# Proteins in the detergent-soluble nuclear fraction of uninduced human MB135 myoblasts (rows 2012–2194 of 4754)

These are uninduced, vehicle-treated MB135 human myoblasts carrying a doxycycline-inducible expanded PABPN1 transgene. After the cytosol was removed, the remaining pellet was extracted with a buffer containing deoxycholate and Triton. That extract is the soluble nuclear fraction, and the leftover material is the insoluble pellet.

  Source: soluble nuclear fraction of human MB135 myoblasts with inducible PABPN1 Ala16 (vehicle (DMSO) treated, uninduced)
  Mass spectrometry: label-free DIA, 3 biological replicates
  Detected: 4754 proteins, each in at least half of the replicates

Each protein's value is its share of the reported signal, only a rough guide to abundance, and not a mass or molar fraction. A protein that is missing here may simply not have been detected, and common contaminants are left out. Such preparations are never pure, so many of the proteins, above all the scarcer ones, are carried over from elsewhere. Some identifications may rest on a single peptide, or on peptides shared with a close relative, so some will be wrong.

2012. ZC3H15 – Zinc finger CCCH domain-containing protein 15 [Q8WU90]; 32 ppm
2013. FTH1 – Ferritin heavy chain [P02794]; 32 ppm
2014. SAMD1 – Sterile alpha motif domain-containing protein 1 [Q6SPF0]; 32 ppm
2015. ALDH1L1 – Cytosolic 10-formyltetrahydrofolate dehydrogenase [O75891]; 32 ppm
2016. NUDT5 – ADP-sugar pyrophosphatase [Q9UKK9]; 32 ppm
2017. LBR – Delta(14)-sterol reductase LBR [Q14739]; 32 ppm
2018. CAMK2B/CAMK2G/CAMK2D – Calcium/calmodulin-dependent protein kinase type II subunit beta [Q13554]; 32 ppm
2019. NOP14 – Nucleolar protein 14 [P78316]; 32 ppm
2020. TRAP1 – Heat shock protein 75 kDa, mitochondrial [Q12931]; 32 ppm
2021. TPP2 – Tripeptidyl-peptidase 2 [P29144]; 32 ppm
2022. DDRGK1 – DDRGK domain-containing protein 1 [Q96HY6]; 32 ppm
2023. EMC6 – ER membrane protein complex subunit 6 [Q9BV81]; 32 ppm
2024. DNAJB6 – DnaJ homolog subfamily B member 6 [O75190]; 32 ppm
2025. RAP1GDS1 – Rap1 GTPase-GDP dissociation stimulator 1 [P52306]; 32 ppm
2026. UBE2K – Ubiquitin-conjugating enzyme E2 K [P61086]; 32 ppm
2027. PLAU – Urokinase-type plasminogen activator [P00749]; 32 ppm
2028. CBR3/CBR1 – Carbonyl reductase [NADPH] 3 [O75828]; 32 ppm
2029. FDPS – Farnesyl pyrophosphate synthase [P14324]; 32 ppm
2030. TAP1 – Antigen peptide transporter 1 [Q03518]; 32 ppm
2031. ATXN2 – Ataxin-2 [Q99700]; 32 ppm
2032. USF1 – Upstream stimulatory factor 1 [P22415]; 32 ppm
2033. S100A16 – Protein S100-A16 [Q96FQ6]; 32 ppm
2034. BYSL – Bystin [Q13895]; 32 ppm
2035. ACSL1 – Long-chain-fatty-acid--CoA ligase 1 [P33121]; 32 ppm
2036. INTS2 – Integrator complex subunit 2 [Q9H0H0]; 32 ppm
2037. LRCH3 – DISP complex protein LRCH3 [Q96II8]; 32 ppm
2038. RBMS2 – RNA-binding motif, single-stranded-interacting protein 2 [Q15434]; 32 ppm
2039. STAU1 – Double-stranded RNA-binding protein Staufen homolog 1 [O95793]; 32 ppm
2040. PHLDB2 – Pleckstrin homology-like domain family B member 2 [Q86SQ0]; 32 ppm
2041. GOLGA7 – Golgin subfamily A member 7 [Q7Z5G4]; 32 ppm
2042. TRIM56 – E3 ubiquitin-protein ligase TRIM56 [Q9BRZ2]; 32 ppm
2043. CENPB – Major centromere autoantigen B [P07199]; 32 ppm
2044. PPL – Periplakin [O60437]; 32 ppm
2045. FASN – Fatty acid synthase [P49327]; 32 ppm
2046. PRMT5 – Protein arginine N-methyltransferase 5 [O14744]; 32 ppm
2047. FIS1 – Mitochondrial fission 1 protein [Q9Y3D6]; 32 ppm
2048. IFRD2 – Interferon-related developmental regulator 2 [Q12894]; 32 ppm, detected in 2 of 3
2049. COPS2 – COP9 signalosome complex subunit 2 [P61201]; 32 ppm
2050. ECH1 – Delta(3,5)-Delta(2,4)-dienoyl-CoA isomerase, mitochondrial [Q13011]; 32 ppm
2051. STAT1 – Signal transducer and activator of transcription 1-alpha/beta [P42224]; 32 ppm
2052. FKBP9 – Peptidyl-prolyl cis-trans isomerase FKBP9 [O95302]; 32 ppm
2053. TMEM11 – Transmembrane protein 11, mitochondrial [P17152]; 32 ppm
2054. PYGB – Glycogen phosphorylase, brain form [P11216]; 32 ppm
2055. VPS29 – Vacuolar protein sorting-associated protein 29 [Q9UBQ0]; 32 ppm
2056. EI24 – Etoposide-induced protein 2.4 homolog [O14681]; 31 ppm
2057. LRPAP1 – Alpha-2-macroglobulin receptor-associated protein [P30533]; 31 ppm
2058. MAT2A – S-adenosylmethionine synthase isoform type-2 [P31153]; 31 ppm
2059. PORCN – Protein-serine O-palmitoleoyltransferase porcupine [Q9H237]; 31 ppm
2060. PDIA5 – Protein disulfide-isomerase A5 [Q14554]; 31 ppm
2061. TBCA – Tubulin-specific chaperone A [O75347]; 31 ppm
2062. SKIC8 – Superkiller complex protein 8 [Q9GZS3]; 31 ppm
2063. LYPLA1 – Acyl-protein thioesterase 1 [O75608]; 31 ppm
2064. COPS5 – COP9 signalosome complex subunit 5 [Q92905]; 31 ppm
2065. TUBB2A – Tubulin beta-2A chain [Q13885]; 31 ppm
2066. MED24 – Mediator of RNA polymerase II transcription subunit 24 [O75448]; 31 ppm
2067. SNIP1 – Smad nuclear-interacting protein 1 [Q8TAD8]; 31 ppm
2068. EPHX1 – Epoxide hydrolase 1 [P07099]; 31 ppm
2069. TFCP2/UBP1 – Alpha-globin transcription factor CP2 [Q12800]; 31 ppm
2070. SORT1 – Sortilin [Q99523]; 31 ppm
2071. ARL1 – ADP-ribosylation factor-like protein 1 [P40616]; 31 ppm
2072. SGCE – Epsilon-sarcoglycan [O43556]; 31 ppm
2073. PBXIP1 – Pre-B-cell leukemia transcription factor-interacting protein 1 [Q96AQ6]; 31 ppm
2074. C4A/C4B – Complement C4-A [P0C0L4]; 31 ppm
2075. CHP1 – Calcineurin B homologous protein 1 [Q99653]; 31 ppm
2076. PGLS – 6-phosphogluconolactonase [O95336]; 31 ppm
2077. MGST2 – Microsomal glutathione S-transferase 2 [Q99735]; 31 ppm
2078. DPY19L1 – Protein C-mannosyl-transferase DPY19L1 [Q2PZI1]; 31 ppm
2079. CCDC12 – Coiled-coil domain-containing protein 12 [Q8WUD4]; 31 ppm
2080. PODXL – Podocalyxin [O00592]; 31 ppm
2081. GCN1 – Stalled ribosome sensor GCN1 [Q92616]; 31 ppm
2082. PPHLN1 – Periphilin-1 [Q8NEY8]; 31 ppm
2083. ISG20L2 – Interferon-stimulated 20 kDa exonuclease-like 2 [Q9H9L3]; 31 ppm
2084. CARM1 – Histone-arginine methyltransferase CARM1 [Q86X55]; 31 ppm
2085. DDAH1 – N(G),N(G)-dimethylarginine dimethylaminohydrolase 1 [O94760]; 31 ppm
2086. ACOT9 – Acyl-coenzyme A thioesterase 9, mitochondrial [Q9Y305]; 31 ppm
2087. SLAIN2 – SLAIN motif-containing protein 2 [Q9P270]; 31 ppm
2088. ADAM10 – Disintegrin and metalloproteinase domain-containing protein 10 [O14672]; 31 ppm
2089. RAVER1 – Ribonucleoprotein PTB-binding 1 [Q8IY67]; 31 ppm
2090. ZNF706 – Zinc finger protein 706 [Q9Y5V0]; 31 ppm
2091. CNIH4 – Protein cornichon homolog 4 [Q9P003]; 31 ppm
2092. MORF4L1 – Mortality factor 4-like protein 1 [Q9UBU8]; 31 ppm
2093. RHOT1 – Mitochondrial Rho GTPase 1 [Q8IXI2]; 30 ppm
2094. GPAA1 – GPI-anchor transamidase component GPAA1 [O43292]; 30 ppm
2095. RAB11FIP5 – Rab11 family-interacting protein 5 [Q9BXF6]; 30 ppm
2096. ZC3H18 – Zinc finger CCCH domain-containing protein 18 [Q86VM9]; 30 ppm
2097. DBI – Acyl-CoA-binding protein [P07108]; 30 ppm
2098. SPIN1 – Spindlin-1 [Q9Y657]; 30 ppm
2099. APMAP – Adipocyte plasma membrane-associated protein [Q9HDC9]; 30 ppm
2100. TCEAL3 – Transcription elongation factor A protein-like 3 [Q969E4]; 30 ppm
2101. SDHB – Succinate dehydrogenase [ubiquinone] iron-sulfur subunit, mitochondrial [P21912]; 30 ppm
2102. KIFBP – KIF-binding protein [Q96EK5]; 30 ppm
2103. SIN3B – Paired amphipathic helix protein Sin3b [O75182]; 30 ppm
2104. DDX10 – Probable ATP-dependent RNA helicase DDX10 [Q13206]; 30 ppm
2105. SCARB2 – Lysosome membrane protein 2 [Q14108]; 30 ppm
2106. GART – Trifunctional purine biosynthetic protein adenosine-3 [P22102]; 30 ppm
2107. RPP30 – Ribonuclease P protein subunit p30 [P78346]; 30 ppm
2108. ZEB2 – Zinc finger E-box-binding homeobox 2 [O60315]; 30 ppm
2109. SF3B5 – Splicing factor 3B subunit 5 [Q9BWJ5]; 30 ppm
2110. CDC16 – Cell division cycle protein 16 homolog [Q13042]; 30 ppm
2111. TRMT1L – tRNA (guanine(27)-N(2))-dimethyltransferase [Q7Z2T5]; 30 ppm
2112. EXOC1 – Exocyst complex component 1 [Q9NV70]; 30 ppm
2113. ITGA3 – Integrin alpha-3 [P26006]; 30 ppm
2114. LEO1 – RNA polymerase-associated protein LEO1 [Q8WVC0]; 30 ppm
2115. FECH – Ferrochelatase, mitochondrial [P22830]; 30 ppm
2116. PMM2 – Phosphomannomutase 2 [O15305]; 30 ppm
2117. CAMK2D – Calcium/calmodulin-dependent protein kinase type II subunit delta [Q13557]; 30 ppm
2118. RAPSN – 43 kDa receptor-associated protein of the synapse [Q13702]; 30 ppm
2119. DAAM2 – Disheveled-associated activator of morphogenesis 2 [Q86T65]; 30 ppm
2120. SNRNP27 – U4/U6.U5 small nuclear ribonucleoprotein 27 kDa protein [Q8WVK2]; 30 ppm
2121. TCF12 – Transcription factor 12 [Q99081]; 29 ppm
2122. VTA1 – Vacuolar protein sorting-associated protein VTA1 homolog [Q9NP79]; 29 ppm
2123. LNPK – Endoplasmic reticulum junction formation protein lunapark [Q9C0E8]; 29 ppm
2124. HIRA – Protein HIRA [P54198]; 29 ppm
2125. EMC2 – ER membrane protein complex subunit 2 [Q15006]; 29 ppm
2126. UBE2V2 – Ubiquitin-conjugating enzyme E2 variant 2 [Q15819]; 29 ppm
2127. LRRFIP2 – Leucine-rich repeat flightless-interacting protein 2 [Q9Y608]; 29 ppm
2128. SUCLA2 – Succinate--CoA ligase [ADP-forming] subunit beta, mitochondrial [Q9P2R7]; 29 ppm
2129. GPD2 – Glycerol-3-phosphate dehydrogenase, mitochondrial [P43304]; 29 ppm
2130. NRF1 – Nuclear respiratory factor 1 [Q16656]; 29 ppm
2131. SARS1 – Serine--tRNA ligase, cytoplasmic [P49591]; 29 ppm
2132. RCOR1 – REST corepressor 1 [Q9UKL0]; 29 ppm
2133. MLF2 – Myeloid leukemia factor 2 [Q15773]; 29 ppm
2134. RNPEP – Aminopeptidase B [Q9H4A4]; 29 ppm
2135. ATF7 – Cyclic AMP-dependent transcription factor ATF-7 [P17544]; 29 ppm
2136. TBCB – Tubulin-folding cofactor B [Q99426]; 29 ppm
2137. TSPYL1 – Testis-specific Y-encoded-like protein 1 [Q9H0U9]; 29 ppm
2138. TBC1D8B – TBC1 domain family member 8B [Q0IIM8]; 29 ppm
2139. AP1B1 – AP-1 complex subunit beta-1 [Q10567]; 29 ppm
2140. DIMT1 – Dimethyladenosine transferase [Q9UNQ2]; 29 ppm
2141. RAB5B – Ras-related protein Rab-5B [P61020]; 29 ppm
2142. TBL2 – Transducin beta-like protein 2 [Q9Y4P3]; 29 ppm
2143. SLX9 – Ribosome biogenesis protein SLX9 homolog [Q9NSI2]; 29 ppm
2144. TNPO3 – Transportin-3 [Q9Y5L0]; 29 ppm
2145. ZRANB2 – Zinc finger Ran-binding domain-containing protein 2 [O95218]; 29 ppm
2146. WIZ – Protein Wiz [O95785]; 29 ppm
2147. CC2D1B – Coiled-coil and C2 domain-containing protein 1B [Q5T0F9]; 29 ppm, detected in 2 of 3
2148. RAB6A – Ras-related protein Rab-6A [P20340]; 29 ppm
2149. RPF1 – Ribosome production factor 1 [Q9H9Y2]; 29 ppm
2150. ARHGEF1 – Rho guanine nucleotide exchange factor 1 [Q92888]; 29 ppm
2151. HPRT1 – Hypoxanthine-guanine phosphoribosyltransferase [P00492]; 29 ppm
2152. PCYOX1 – Prenylcysteine oxidase 1 [Q9UHG3]; 29 ppm
2153. RAB18 – Ras-related protein Rab-18 [Q9NP72]; 29 ppm
2154. CSK – Tyrosine-protein kinase CSK [P41240]; 28 ppm
2155. TM9SF4 – Transmembrane 9 superfamily member 4 [Q92544]; 28 ppm
2156. VPS72 – Vacuolar protein sorting-associated protein 72 homolog [Q15906]; 28 ppm
2157. SMC6 – Structural maintenance of chromosomes protein 6 [Q96SB8]; 28 ppm
2158. MLLT1 – Protein ENL [Q03111]; 28 ppm
2159. PARVA – Alpha-parvin [Q9NVD7]; 28 ppm
2160. DYNC1I2 – Cytoplasmic dynein 1 intermediate chain 2 [Q13409]; 28 ppm
2161. EPB41L2 – Band 4.1-like protein 2 [O43491]; 28 ppm
2162. ECHS1 – Enoyl-CoA hydratase, mitochondrial [P30084]; 28 ppm
2163. MARS1 – Methionine--tRNA ligase, cytoplasmic [P56192]; 28 ppm
2164. MTHFD1L – Monofunctional C1-tetrahydrofolate synthase, mitochondrial [Q6UB35]; 28 ppm
2165. BRD7 – Bromodomain-containing protein 7 [Q9NPI1]; 28 ppm
2166. MYCBP – c-Myc-binding protein [Q99417]; 28 ppm
2167. INTS8 – Integrator complex subunit 8 [Q75QN2]; 28 ppm
2168. NID1 – Nidogen-1 [P14543]; 28 ppm
2169. CD58 – Lymphocyte function-associated antigen 3 [P19256]; 28 ppm
2170. MTA3 – Metastasis-associated protein MTA3 [Q9BTC8]; 28 ppm
2171. BRD8 – Bromodomain-containing protein 8 [Q9H0E9]; 28 ppm
2172. PPIL4 – Peptidyl-prolyl cis-trans isomerase-like 4 [Q8WUA2]; 28 ppm
2173. UFL1 – E3 UFM1-protein ligase 1 [O94874]; 28 ppm
2174. LGALS8 – Galectin-8 [O00214]; 28 ppm
2175. ZC3H13 – Zinc finger CCCH domain-containing protein 13 [Q5T200]; 28 ppm
2176. GORASP2 – Golgi reassembly-stacking protein 2 [Q9H8Y8]; 28 ppm
2177. ANTXR2 – Anthrax toxin receptor 2 [P58335]; 28 ppm
2178. MED23 – Mediator of RNA polymerase II transcription subunit 23 [Q9ULK4]; 28 ppm
2179. CNPY2 – Protein canopy homolog 2 [Q9Y2B0]; 28 ppm
2180. SQOR – Sulfide:quinone oxidoreductase, mitochondrial [Q9Y6N5]; 28 ppm
2181. EPN1 – Epsin-1 [Q9Y6I3]; 28 ppm
2182. SIPA1L1 – Signal-induced proliferation-associated 1-like protein 1 [O43166]; 28 ppm
2183. NOP9 – Nucleolar protein 9 [Q86U38]; 28 ppm
2184. CAPN1 – Calpain-1 catalytic subunit [P07384]; 28 ppm
2185. PXN – Paxillin [P49023]; 28 ppm
2186. IDH3A – Isocitrate dehydrogenase [NAD] subunit alpha, mitochondrial [P50213]; 28 ppm
2187. BAG3 – BAG family molecular chaperone regulator 3 [O95817]; 28 ppm
2188. MAP2K2/MAP2K1 – Dual specificity mitogen-activated protein kinase kinase 2 [P36507]; 28 ppm
2189. TUBA3C/TUBA3D/TUBA3E – Tubulin alpha-3C chain [P0DPH7]; 28 ppm
2190. KAT14 – Cysteine-rich protein 2-binding protein [Q9H8E8]; 28 ppm
2191. SELENOH – Selenoprotein H [Q8IZQ5]; 28 ppm
2192. EBF3 – Transcription factor COE3 [Q9H4W6]; 28 ppm
2193. NAMPT – Nicotinamide phosphoribosyltransferase [P43490]; 28 ppm
2194. ELOVL5 – Very long chain fatty acid elongase 5 [Q9NYP7]; 27 ppm